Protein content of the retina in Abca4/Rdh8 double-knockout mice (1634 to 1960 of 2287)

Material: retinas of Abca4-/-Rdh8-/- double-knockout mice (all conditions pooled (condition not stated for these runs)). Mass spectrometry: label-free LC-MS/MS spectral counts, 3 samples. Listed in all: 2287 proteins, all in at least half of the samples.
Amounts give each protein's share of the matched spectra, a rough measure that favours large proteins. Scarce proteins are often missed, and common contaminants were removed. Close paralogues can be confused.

Ppcdc (Phosphopantothenoylcysteine decarboxylase): 0.014%; Ttr (Transthyretin): 0.014%; Appl2 (DCC-interacting protein 13-beta): 0.014%; Tfrc (Transferrin receptor protein 1): 0.014%; Gstz1 (Maleylacetoacetate isomerase): 0.014%; Cryl1 (Lambda-crystallin homolog): 0.014%; Mia3 (Transport and Golgi organization protein 1 homolog): 0.014%; Sec24b (SEC24 homolog B, COPII coat complex component): 0.014%; Lamtor5 (Ragulator complex protein LAMTOR5): 0.013%; Sdhc (Succinate dehydrogenase cytochrome b560 subunit, mitochondrial): 0.013%; Mthfd1l (Monofunctional C1-tetrahydrofolate synthase, mitochondrial): 0.013%, found in 2 of 3; Adpgk (ADP-dependent glucokinase): 0.013%; Wdr47 (WD repeat-containing protein 47): 0.013%; Aldh4a1 (Delta-1-pyrroline-5-carboxylate dehydrogenase, mitochondrial): 0.013%; Septin9 (Septin-9): 0.013%; Crlf3 (Cytokine receptor-like factor 3): 0.013%; Get4 (Golgi to ER traffic protein 4 homolog): 0.013%; Plch2 (1-phosphatidylinositol 4,5-bisphosphate phosphodiesterase eta-2): 0.013%; Wdr13 (WD repeat-containing protein 13): 0.013%.
Cfap36 (Cilia- and flagella-associated protein 36): 0.013%; Samd11 (Sterile alpha motif domain-containing protein 11): 0.013%; Rpl27a (Large ribosomal subunit protein uL15): 0.013%; Lman2 (Vesicular integral-membrane protein VIP36): 0.013%; Cfap20 (Cilia- and flagella-associated protein 20): 0.013%; Plpp2 (Phospholipid phosphatase 2): 0.013%; Ogfr (Opioid growth factor receptor): 0.013%; Armc10 (Armadillo repeat-containing protein 10): 0.013%; Dnaja3 (DnaJ homolog subfamily A member 3, mitochondrial): 0.013%; Agap1 (Arf-GAP with GTPase, ANK repeat and PH domain-containing protein 1): 0.013%; Tomm6 (Mitochondrial import receptor subunit TOM6 homolog): 0.013%; Ndufb11 (NADH dehydrogenase [ubiquinone] 1 beta subcomplex subunit 11, mitochondrial): 0.013%; Rbm26 (RNA-binding protein 26): 0.013%; Scamp3 (Secretory carrier-associated membrane protein 3): 0.013%; Gsk3b (Glycogen synthase kinase-3 beta): 0.013%; Uqcrq (Cytochrome b-c1 complex subunit 8): 0.013%; Pfdn4 (Prefoldin subunit 4): 0.013%; Mtco1 (Cytochrome c oxidase subunit 1): 0.013%; Scgb1b2 (ABPA2): 0.013%.
Sin3a (Paired amphipathic helix protein Sin3a): 0.013%; Smpd2 (Sphingomyelin phosphodiesterase 2): 0.013%; Lcmt1 (Leucine carboxyl methyltransferase 1): 0.013%; Txndc17 (Thioredoxin domain-containing protein 17): 0.013%; Coa7 (Cytochrome c oxidase assembly factor 7): 0.013%; Tns3 (Tensin-3): 0.013%; Kpna6 (Importin subunit alpha-7): 0.013%; Rpl18a (Large ribosomal subunit protein eL20): 0.013%; Bbs5 (BBSome complex member BBS5): 0.013%; Stk39 (STE20/SPS1-related proline-alanine-rich protein kinase): 0.013%; Dync1i1 (Cytoplasmic dynein 1 intermediate chain 1): 0.013%; Vps25 (Vacuolar protein-sorting-associated protein 25): 0.013%; Ndufa7 (NADH dehydrogenase [ubiquinone] 1 alpha subcomplex subunit 7): 0.013%; Mycbp (c-Myc-binding protein): 0.013%; Syap1 (Synapse-associated protein 1): 0.013%; Gstt2 (Glutathione S-transferase theta-2): 0.013%; Lancl1 (Glutathione S-transferase LANCL1): 0.013%; Sec62 (Translocation protein SEC62): 0.013%; Fgg (Fibrinogen gamma chain): 0.013%.
Micu3 (Calcium uptake protein 3, mitochondrial): 0.013%; Mta1 (Metastasis-associated protein MTA1): 0.013%; Kif3b (Kinesin-like protein KIF3B): 0.013%; Dido1 (Death-inducer obliterator 1): 0.013%; Pef1 (Peflin): 0.013%; Cat (Catalase): 0.013%; Rtn3 (Reticulon-3): 0.013%; Atp5if1 (ATPase inhibitor, mitochondrial): 0.013%; Them4 (Acyl-coenzyme A thioesterase THEM4): 0.013%; Snrpb2 (U2 small nuclear ribonucleoprotein B''): 0.013%; Tpp1 (Tripeptidyl-peptidase 1): 0.013%; Nup35 (Nucleoporin NUP35): 0.013%; Syngr3 (Synaptogyrin-3): 0.013%; Plekho2 (Pleckstrin homology domain-containing family O member 2): 0.013%; Brsk2 (Serine/threonine-protein kinase BRSK2): 0.013%; Faah (Fatty-acid amide hydrolase 1): 0.013%; Kiaa1549 (UPF0606 protein KIAA1549): 0.013%; Ssbp1 (Single-stranded DNA-binding protein, mitochondrial): 0.013%; Ncbp2 (Nuclear cap-binding protein subunit 2): 0.013%.
Ankmy2 (Ankyrin repeat and MYND domain-containing protein 2): 0.013%; Vps4a (Vacuolar protein sorting-associated protein 4A): 0.013%; Smap2 (Stromal membrane-associated protein 2): 0.013%; Rab3gap2 (Rab3 GTPase-activating protein non-catalytic subunit): 0.013%; Ranbp1 (Ran-specific GTPase-activating protein): 0.013%; Pgm2 (Phosphopentomutase): 0.013%; Endod1 (Endonuclease domain-containing 1 protein): 0.013%; Ubl4a (Ubiquitin-like protein 4A): 0.013%; Rps6ka5 (Ribosomal protein S6 kinase alpha-5): 0.013%; Acss2 (Acetyl-coenzyme A synthetase, cytoplasmic): 0.013%; Pde6g (Retinal rod rhodopsin-sensitive cGMP 3',5'-cyclic phosphodiesterase subunit gamma): 0.013%; Ndufa11 (NADH dehydrogenase [ubiquinone] 1 alpha subcomplex subunit 11): 0.013%; Cmpk2 (UMP-CMP kinase 2, mitochondrial): 0.013%; Psmd8 (26S proteasome non-ATPase regulatory subunit 8): 0.013%; Gdap1 (Ganglioside-induced differentiation-associated protein 1): 0.013%; Abcb7 (Iron-sulfur clusters transporter ABCB7, mitochondrial): 0.013%; Ptprz1 (Receptor-type tyrosine-protein phosphatase zeta): 0.013%; Plekha7 (Pleckstrin homology domain-containing family A member 7): 0.013%; Rpa1 (Replication protein A 70 kDa DNA-binding subunit): 0.011%.
Cdc16 (Cell division cycle protein 16 homolog): 0.011%; Mtfr1l (Mitochondrial fission regulator 1-like): 0.011%, found in 2 of 3; Gaa (Lysosomal alpha-glucosidase): 0.011%, found in 2 of 3; Znf428 (Zinc finger protein 428): 0.011%; Rpl21 (Large ribosomal subunit protein eL21): 0.011%; Eif2b4 (Translation initiation factor eIF2B subunit delta): 0.011%; Llgl1 (Lethal(2) giant larvae protein homolog 1): 0.011%; Lyar (Cell growth-regulating nucleolar protein): 0.011%; Chp1 (Calcineurin B homologous protein 1): 0.011%; Igbp1 (Immunoglobulin-binding protein 1): 0.011%; Jpt1 (Jupiter microtubule associated homolog 1): 0.011%; Ndufb4 (NADH dehydrogenase [ubiquinone] 1 beta subcomplex subunit 4): 0.011%; Q91V76 (Ester hydrolase C11orf54 homolog): 0.011%; Cabp4 (Calcium-binding protein 4): 0.011%; Nrxn2 (Neurexin-2): 0.011%; Taok3 (Serine/threonine-protein kinase TAO3): 0.011%; Arf4 (ADP-ribosylation factor 4): 0.011%; Efr3a (Protein EFR3 homolog A): 0.011%; Mindy2 (Ubiquitin carboxyl-terminal hydrolase MINDY-2): 0.011%.
Ndufb6 (NADH dehydrogenase [ubiquinone] 1 beta subcomplex subunit 6): 0.011%; Clip1 (CAP-Gly domain-containing linker protein 1): 0.011%; Gcat (2-amino-3-ketobutyrate coenzyme A ligase, mitochondrial): 0.011%; Eif1a (Eukaryotic translation initiation factor 1A): 0.011%; Tmem30a (Cell cycle control protein 50A): 0.011%; Egflam (Pikachurin): 0.011%; Fcsk (L-fucose kinase): 0.011%; Tmem201 (Transmembrane protein 201): 0.011%; Bcl2l13 (Bcl-2-like protein 13): 0.011%; Kmt5c (Histone-lysine N-methyltransferase KMT5C): 0.011%; Kgd4 (Alpha-ketoglutarate dehydrogenase component 4): 0.011%; Commd3 (COMM domain-containing protein 3): 0.011%; Ppil2 (RING-type E3 ubiquitin-protein ligase PPIL2): 0.011%; Otud7b (OTU domain-containing protein 7B): 0.011%; Pcyt2 (Ethanolamine-phosphate cytidylyltransferase): 0.011%; Dlgap4 (Disks large-associated protein 4): 0.011%; Atxn2 (Ataxin-2): 0.011%; Wtap (Pre-mRNA-splicing regulator WTAP): 0.011%; Abhd10 (Palmitoyl-protein thioesterase ABHD10, mitochondrial): 0.011%.
Tom1 (Target of Myb1 membrane trafficking protein): 0.011%; Elp3 (Elongator complex protein 3): 0.011%; Kdsr (3-ketodihydrosphingosine reductase): 0.011%; Ggct (Gamma-glutamylcyclotransferase): 0.011%; Banf1 (Barrier-to-autointegration factor): 0.011%; Pbxip1 (Pre-B-cell leukemia transcription factor-interacting protein 1): 0.011%; Ahsg (Alpha-2-HS-glycoprotein): 0.011%; Q8BZ07 (Signal recognition particle 19 kDa protein): 0.011%; Cd47 (Leukocyte surface antigen CD47): 0.011%; Htt (Huntingtin): 0.011%; Tmem230 (Transmembrane protein 230): 0.011%; Mettl16 (RNA N(6)-adenosine-methyltransferase METTL16): 0.011%; Znf638 (Zinc finger protein 638): 0.011%; Nup37 (Nucleoporin Nup37): 0.011%; Tbcb (Tubulin-folding cofactor B): 0.011%; Atp5f1d (ATP synthase F(1) complex subunit delta, mitochondrial): 0.011%; Mdp1 (Magnesium-dependent phosphatase 1): 0.011%; Zc3h11a (Zinc finger CCCH domain-containing protein 11A): 0.011%; Dag1 (Dystroglycan 1): 0.011%.
Ablim2 (Actin-binding LIM protein 2): 0.011%; Txndc12 (Thioredoxin domain-containing protein 12): 0.011%; Slc16a3 (Monocarboxylate transporter 4): 0.011%; Tceal3 (Transcription elongation factor A protein-like 3): 0.011%; Sh3gl1 (Endophilin-A2): 0.011%; Prrc1 (Protein PRRC1): 0.011%; Pex14 (Peroxisomal membrane protein PEX14): 0.011%; Gyg1 (Glycogenin-1): 0.011%; Ssr4 (Translocon-associated protein subunit delta): 0.011%; Urod (Uroporphyrinogen decarboxylase): 0.011%; Ptpmt1 (Phosphatidylglycerophosphatase and protein-tyrosine phosphatase 1): 0.011%; Poc5 (Centrosomal protein POC5): 0.011%; Exosc8 (Exosome complex component RRP43): 0.011%; Vti1b (Vesicle transport through interaction with t-SNAREs homolog 1B): 0.011%; Rusf1 (RUS family member 1): 0.011%; Lrit1 (Leucine-rich repeat, immunoglobulin-like domain and transmembrane domain-containing protein 1): 0.011%; Vmp1 (Vacuole membrane protein 1): 0.011%; Slc1a4 (Neutral amino acid transporter A): 0.011%; Ado (2-aminoethanethiol dioxygenase): 0.011%.
Cox6a1 (Cytochrome c oxidase subunit 6A1, mitochondrial): 0.011%; Slk (STE20-like serine/threonine-protein kinase): 0.011%; Syne1 (Nesprin-1): 0.011%; Serpinb6 (Serpin B6): 0.011%; Gmfb (Glia maturation factor beta): 0.011%; Lnpk (Endoplasmic reticulum junction formation protein lunapark): 0.011%; Igsf21 (Immunoglobulin superfamily member 21): 0.011%; Pts (6-pyruvoyl tetrahydrobiopterin synthase): 0.011%; Eml1 (Echinoderm microtubule-associated protein-like 1): 0.011%; Trir (Telomerase RNA component interacting RNase): 0.011%; Cggbp1 (CGG triplet repeat-binding protein 1): 0.011%; Mgarp (Protein MGARP): 0.0096%, found in 2 of 3; Gfm1 (Elongation factor G, mitochondrial): 0.0095%; Rdh13 (Retinol dehydrogenase 13): 0.0095%; Dnmt3a (DNA (cytosine-5)-methyltransferase 3A): 0.0095%; Mpv17 (Mitochondrial inner membrane protein Mpv17): 0.0095%; Gpalpp1 (GPALPP motifs-containing protein 1): 0.0095%; Chmp6 (Charged multivesicular body protein 6): 0.0095%; Lamtor3 (Ragulator complex protein LAMTOR3): 0.0095%.
Comtd1 (Catechol O-methyltransferase domain-containing protein 1): 0.0095%; Ptgds (Prostaglandin-H2 D-isomerase): 0.0095%; Naa15 (N-alpha-acetyltransferase 15, NatA auxiliary subunit): 0.0095%; Thoc1 (THO complex subunit 1): 0.0095%; Rpl13a (Large ribosomal subunit protein uL13): 0.0095%; Nudcd1 (NudC domain-containing protein 1): 0.0095%; Gtf3c5 (General transcription factor 3C polypeptide 5): 0.0095%; Gpsm2 (G-protein-signaling modulator 2): 0.0095%; Zc3h18 (Zinc finger CCCH domain-containing protein 18): 0.0095%; Cpped1 (Serine/threonine-protein phosphatase CPPED1): 0.0095%; Leo1 (RNA polymerase-associated protein LEO1): 0.0095%; Lpgat1 (Acyl-CoA:lysophosphatidylglycerol acyltransferase 1): 0.0095%; Gng4 (Guanine nucleotide-binding protein G(I)/G(S)/G(O) subunit gamma-4): 0.0095%; Fabp7 (Fatty acid-binding protein, brain): 0.0095%; Heph (Hephaestin): 0.0095%; Sec11c (Signal peptidase complex catalytic subunit SEC11C): 0.0095%; Tfam (Transcription factor A, mitochondrial): 0.0095%; Lzic (Protein LZIC): 0.0095%; Mavs (Mitochondrial antiviral-signaling protein): 0.0095%.
Pfdn5 (Prefoldin subunit 5): 0.0095%, found in 2 of 3; Ghitm (Growth hormone-inducible transmembrane protein): 0.0095%; Mtfp1 (Mitochondrial fission process protein 1): 0.0095%; Nxnl2 (Nucleoredoxin-like protein 2): 0.0095%; Arr3 (Arrestin-C): 0.0095%; Gstt3 (Glutathione S-transferase theta-3): 0.0095%; Eri3 (ERI1 exoribonuclease 3): 0.0095%; Dhx16 (Pre-mRNA-splicing factor ATP-dependent RNA helicase DHX16): 0.0095%; Klhl36 (Kelch-like protein 36): 0.0095%; Ly6h (Lymphocyte antigen 6H): 0.0095%; Ngfr (Tumor necrosis factor receptor superfamily member 16): 0.0095%; Pigg (Phosphatidylinositol glycan anchor biosynthesis, class G): 0.0095%; Rpp30 (Ribonuclease P protein subunit p30): 0.0095%; Cst3 (Cystatin-C): 0.0095%; Ylpm1 (YLP motif-containing protein 1): 0.0095%; Nek7 (Serine/threonine-protein kinase Nek7): 0.0095%; Tfcp2 (Alpha-globin transcription factor CP2): 0.0095%; Hmgcl (Hydroxymethylglutaryl-CoA lyase, mitochondrial): 0.0095%; Casp3 (Caspase-3): 0.0095%.
Vsx2 (Visual system homeobox 2): 0.0095%; Exosc6 (Exosome complex component MTR3): 0.0095%; Tprkb (EKC/KEOPS complex subunit Tprkb): 0.0095%; Pin4 (Peptidyl-prolyl cis-trans isomerase NIMA-interacting 4): 0.0095%; Tmem35a (Novel acetylcholine receptor chaperone): 0.0095%; Icmt (Protein-S-isoprenylcysteine O-methyltransferase): 0.0095%; Sbf1 (Myotubularin-related protein 5): 0.0095%; Usp4 (Ubiquitin carboxyl-terminal hydrolase 4): 0.0095%; Slc25a20 (Mitochondrial carnitine/acylcarnitine carrier protein): 0.0095%; Rimoc1 (RAB7A-interacting MON1-CCZ1 complex subunit 1): 0.0095%; Amacr (Alpha-methylacyl-CoA racemase): 0.0095%; Aimp2 (Aminoacyl tRNA synthase complex-interacting multifunctional protein 2): 0.0095%; Ebp (3-beta-hydroxysteroid-Delta(8),Delta(7)-isomerase): 0.0095%; Map2k6 (Dual specificity mitogen-activated protein kinase kinase 6): 0.0095%; Mff (Mitochondrial fission factor): 0.0095%; Acyp2 (Acylphosphatase-2): 0.0095%; Nectin1 (Nectin-1): 0.0095%; Rtf1 (RNA polymerase-associated protein RTF1 homolog): 0.0095%; Mbd2 (Methyl-CpG-binding domain protein 2): 0.0095%.
Rpe (Ribulose-phosphate 3-epimerase): 0.0095%; Ermn (Ermin): 0.0095%; Rpe65 (Retinoid isomerohydrolase): 0.0095%; Lpcat2 (Lysophosphatidylcholine acyltransferase 2): 0.0095%; Cltrn (Collectrin): 0.0095%; Pvalb (Parvalbumin alpha): 0.0095%; Tprg1l (Tumor protein p63-regulated gene 1-like protein): 0.0095%; Pold1 (DNA polymerase delta catalytic subunit): 0.0095%; Dnm2 (Dynamin-2): 0.0095%; Rp1 (Oxygen-regulated protein 1): 0.0095%; Gtf3c4 (General transcription factor 3C polypeptide 4): 0.0095%; Pitpnm3 (Membrane-associated phosphatidylinositol transfer protein 3): 0.0095%; Zyx (Zyxin): 0.0095%; Enah (Protein enabled homolog): 0.0095%; Dynlt3 (Dynein light chain Tctex-type 3): 0.0095%; Pacsin3 (Protein kinase C and casein kinase II substrate protein 3): 0.0095%; Gna11 (Guanine nucleotide-binding protein subunit alpha-11): 0.0095%; Srp9 (Signal recognition particle 9 kDa protein): 0.0095%; Klc4 (Kinesin light chain 4): 0.0095%.
Dcun1d2 (DCN1-like protein 2): 0.0095%; Stx5 (Syntaxin-5): 0.0095%; Usp19 (Ubiquitin carboxyl-terminal hydrolase 19): 0.0095%; Abhd6 (Monoacylglycerol lipase ABHD6): 0.0095%; Setd3 (Actin-histidine N-methyltransferase): 0.0095%; Nit1 (Deaminated glutathione amidase): 0.0095%; Wfs1 (Wolframin): 0.0095%; Ak4 (Adenylate kinase 4, mitochondrial): 0.0095%; Dhrs7b (Dehydrogenase/reductase SDR family member 7B): 0.0095%; Mocs3 (Adenylyltransferase and sulfurtransferase MOCS3): 0.0095%; Rdh5 (Retinol dehydrogenase 5): 0.0095%, found in 2 of 3; Ube4a (Ubiquitin conjugation factor E4 A): 0.0095%; Hip1r (Huntingtin-interacting protein 1-related protein): 0.0095%; Samhd1 (Deoxynucleoside triphosphate triphosphohydrolase SAMHD1): 0.0095%; Pgam2 (Phosphoglycerate mutase 2): 0.0095%; Tdrkh (Tudor and KH domain-containing protein): 0.0095%; Kctd8 (BTB/POZ domain-containing protein KCTD8): 0.0095%; Nup214 (Nuclear pore complex protein Nup214): 0.0095%; Hdhd3 (Haloacid dehalogenase-like hydrolase domain-containing protein 3): 0.0095%.
Coa3 (Cytochrome c oxidase assembly factor 3 homolog, mitochondrial): 0.0095%; Tmx4 (Thioredoxin-related transmembrane protein 4): 0.0095%; Gtf3c3 (General transcription factor IIIC, polypeptide 3): 0.0095%; Kifap3 (Kinesin-associated protein 3): 0.0095%; Cbr4 (3-oxoacyl-[acyl-carrier-protein] reductase): 0.0095%; Dbr1 (Lariat debranching enzyme): 0.0095%; Psmg1 (Proteasome assembly chaperone 1): 0.0095%; Vrk3 (Serine/threonine-protein kinase VRK3): 0.0095%; Rrbp1 (Ribosome-binding protein 1): 0.0095%; Selenoh (Selenoprotein H): 0.0095%, found in 2 of 3; Gm5938 (Predicted gene 5938): 0.0095%, found in 2 of 3; Ufc1 (Ubiquitin-fold modifier-conjugating enzyme 1): 0.0095%, found in 2 of 3; Dnaja4 (DnaJ homolog subfamily A member 4): 0.008%, found in 2 of 3; Col1a1 (Collagen alpha-1(I) chain): 0.008%, found in 2 of 3; Mrps23 (Small ribosomal subunit protein mS23): 0.008%; Pawr (PRKC apoptosis WT1 regulator protein): 0.008%; Tubg1 (Tubulin gamma-1 chain): 0.008%; Arid1a (AT-rich interactive domain-containing protein 1A): 0.008%; Ttc39c (Tetratricopeptide repeat protein 39C): 0.008%.
Slc25a33 (Solute carrier family 25 member 33): 0.008%; Cpsf1 (Cleavage and polyadenylation specificity factor subunit 1): 0.008%; Klhl18 (Kelch-like protein 18): 0.008%; Gpkow (G-patch domain and KOW motifs-containing protein): 0.0079%, found in 2 of 3; Dynlt1 (Dynein light chain Tctex-type 1): 0.0079%, found in 2 of 3; Ptpn2 (Tyrosine-protein phosphatase non-receptor type 2): 0.0079%; Ppp4r2 (Serine/threonine-protein phosphatase 4 regulatory subunit 2): 0.0079%; Prkca (Protein kinase C alpha type): 0.0079%; Nrdc (Nardilysin): 0.0079%; Fmr1 (Fragile X messenger ribonucleoprotein 1): 0.0079%; Smarca4 (SWI/SNF-related matrix-associated actin-dependent regulator of chromatin subfamily A member 4): 0.0079%; Pam16 (Mitochondrial import inner membrane translocase subunit TIM16): 0.0079%; Prxl2b (Prostamide/prostaglandin F synthase): 0.0079%; Ncbp3 (Nuclear cap-binding protein subunit 3): 0.0079%; Endog (Endonuclease G, mitochondrial): 0.0079%; Setd7 (Histone-lysine N-methyltransferase SETD7): 0.0079%; Tagln2 (Transgelin-2): 0.0079%; Stxbp3 (Syntaxin-binding protein 3): 0.0079%; Atp2c1 (Calcium-transporting ATPase type 2C member 1): 0.0079%.
Stau1 (Double-stranded RNA-binding protein Staufen homolog 1): 0.0079%; Nudt9 (ADP-ribose pyrophosphatase, mitochondrial): 0.0079%; Tp53rkb (EKC/KEOPS complex subunit Tp53rkb): 0.0079%; Vac14 (Protein VAC14 homolog): 0.0079%.